== Nsg2 – Neuronal vesicle trafficking-associated protein 2, Mus musculus ==

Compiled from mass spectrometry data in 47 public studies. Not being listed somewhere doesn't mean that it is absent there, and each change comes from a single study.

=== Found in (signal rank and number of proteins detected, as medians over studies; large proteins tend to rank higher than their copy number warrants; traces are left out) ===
- primary neurons; rank 1700 of 9200 (1 study)
- embryonic cerebral cortex; rank 1500 of 6200 (2 studies, 520 to 2600)
- hippocampal neurons; rank 2200 of 8000 (1 study)
- striatum; rank 2800 of 6500 (3 studies, 2700 to 3100)
- cultured hippocampal neurons; rank 2300 of 4400 (1 study)
- cortical neurons; rank 2900 of 6000 (5 studies, 1500 to 5400)
- cortico-hippocampal neurons; rank 2500 of 3800 (1 study)
- hippocampus; rank 3400 of 6000 (9 studies, middle half 3100 to 4000)
- brain; rank 3500 of 5900 (12 studies, middle half 2900 to 4700)
- cerebral cortex; rank 3800 of 6600 (5 studies, 1800 to 5300)
- hypothalamus; rank 4000 of 6600 (2 studies, 3600 to 4500)
- cortex; rank 4300 of 6700 (1 study)
- thalamus; rank 5000 of 8800 (1 study)

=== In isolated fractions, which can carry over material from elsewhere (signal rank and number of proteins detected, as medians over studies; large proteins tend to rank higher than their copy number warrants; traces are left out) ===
- frontal cortex, synaptosomes; rank 680 of 3100 (1 study)
- cortical neuron soma, soma; rank 1100 of 5800 (1 study)

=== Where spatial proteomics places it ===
- endoplasmic reticulum; cortical neurons

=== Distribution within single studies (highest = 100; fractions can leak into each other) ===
- brain 100, liver 20, kidney 15
- frontal cortex 100, hippocampus 94, olfactory bulb 83, striatum 82, down to cerebellum 17

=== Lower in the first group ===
- 4 weeks vs 1 week of age, in brain of C57BL/6J mice: 2.4× (n=9)
- cyclopiazonic acid (36 h) vs untreated, in cranial motor neurons induced from mouse embryonic stem cells: 2.4× (n=2)

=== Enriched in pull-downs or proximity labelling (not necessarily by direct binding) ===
- PSD95 intrabody-TurboID vs control TurboID, wild-type mice, 1 month, in biotinylated proteins captured from hippocampal CA1 pyramidal neurons of mice: 3× (n=4)
- PSD95-TurboID in stratum radiatum vs control TurboID, in biotinylated proteins captured from hippocampal CA1 of mice: 3.2× (n=4)
- anti-IgLON5 antibody-induced IgLON5 cluster proximity labeling vs control IgG labeling, in primary hippocampal neurons from wild-type neonatal mice cultured to DIV12, biotinylated by antibody-guided proximity labeling: 2.8× (n=4)

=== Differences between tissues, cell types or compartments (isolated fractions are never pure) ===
- cerebellum vs frontal cortex, in Mus musculus: 5.9× lower (n=8)
- cranial vs spinal motor neurons, both untreated at 0 h, in Mus musculus: 2.2× higher (n=2)
- kidney vs brain, in Mus musculus: 6.8× lower (n=2)
- liver vs brain, in Mus musculus: 4.9× lower (n=2)
- nucleus vs whole cell input, in mouse neural stem cells: 1.7× higher (n=4)